## PC 38:8

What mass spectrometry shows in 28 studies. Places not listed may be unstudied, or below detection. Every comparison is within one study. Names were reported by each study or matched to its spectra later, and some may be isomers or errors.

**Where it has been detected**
• blood plasma (Homo sapiens) — 6 studies
• blood serum (Homo sapiens) — 4 studies
• liver (Mus musculus) — 4 studies
• kidney (Mus musculus) — 3 studies
• skeletal muscle (Mus musculus) — 3 studies
• sciatic nerve (Mus musculus) — 3 studies
• blood plasma (Mus musculus) — 3 studies
• skeletal muscle (Danio rerio) — 1 study
• prostate (Homo sapiens) — 1 study
• hepatocytes (Homo sapiens) — 1 study
• small intestine (Mus musculus) — 1 study
• retina (Mus musculus) — 1 study
• dorsal root ganglion (Mus musculus) — 1 study
• epididymal adipose tissue (Mus musculus) — 1 study
• cerebral cortex (Mus musculus) — 1 study
• blood serum (Mus musculus) — 1 study
• lung (Mus musculus) — 1 study
• blood plasma (Rattus norvegicus) — 1 study
• supraspinatus muscle (Rattus norvegicus) — 1 study
• distal colon (Rattus norvegicus) — 1 study
• cultured cells (Trypanosoma brucei brucei) — 1 study

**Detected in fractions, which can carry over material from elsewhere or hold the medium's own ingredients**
• skeletal muscle, mitochondria (Mus musculus) — 1 study

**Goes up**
• blood plasma of Ldlr-/- mice fed a high-fat diet enriched in trans unsaturated fatty acids vs blood plasma of Ldlr-/- mice fed a high-fat diet enriched in cis unsaturated fatty acids | trans vs cis unsaturated high-fat diet | 1.5× (n=10)
• serum of adult male C57BL/6 mice | deoxycholic acid in drinking water vs plain water, both on chow diet | 1.7× (n=11)
• distal colon of rats | fish oil vs no fish oil, without tumor | 3.2× (n=3)
• liver of female fetuses of C57BL/6JRj mice at gestation day 17 | maternal LPS (5 h) vs vehicle | 2.1× (n=8)
• liver of female fetuses of C57BL/6JRj mice at gestation day 17 | maternal LPS (12 h) vs vehicle | 1.6× (n=8)
• liver of Ldlr-/- mice | trans-fatty-acid vs cis-fatty-acid high-fat diet | 1.9× (n=10)
• femoral muscle of male C57BL/6J mice | aged (112 weeks) vs young (8 weeks) | 1.6× (n=5)

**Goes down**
• serum of adult male C57BL/6 mice | high-fat diet vs chow diet, both with plain water | 2.6× (n=11)